## psmc4 26S proteasome regulatory subunit 6B, Danio rerio [B0R1D0]

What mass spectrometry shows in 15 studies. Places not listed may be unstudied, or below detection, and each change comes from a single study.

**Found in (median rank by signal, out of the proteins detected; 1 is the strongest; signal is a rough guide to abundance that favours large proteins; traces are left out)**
• sperm; #300 of 4700 (1 study)
• embryo; #360 of 3800 (1 study)
• ventricle; #510 of 5000 (1 study)
• atrium; #540 of 5300 (1 study)
• larval trunk; #620 of 5700 (1 study)
• PAC2 cells; #700 of 6400 (1 study)
• larva; #320 of 1300 (1 study)
• testis; #360 of 1100 (1 study)
• liver; #790 of 5200 (1 study)
• endothelial cells; #550 of 2000 (1 study)
• eye; #780 of 2700 (1 study)
• heart atrium; #440 of 830 (1 study)
• heart; #670 of 1200 (1 study)
• gastrointestinal tract; #1200 of 1700 (1 study)

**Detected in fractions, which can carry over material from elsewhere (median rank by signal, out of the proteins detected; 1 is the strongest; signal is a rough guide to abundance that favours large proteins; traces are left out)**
• lens, cortex; #450 of 1600 (1 study)

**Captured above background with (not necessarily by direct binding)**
• AHA-labeled (4 mM, 48 h) vs unlabeled control, in BONCAT (DBCO-agarose click) pull-downs from whole zebrafish larvae: 4.7-fold (n=3)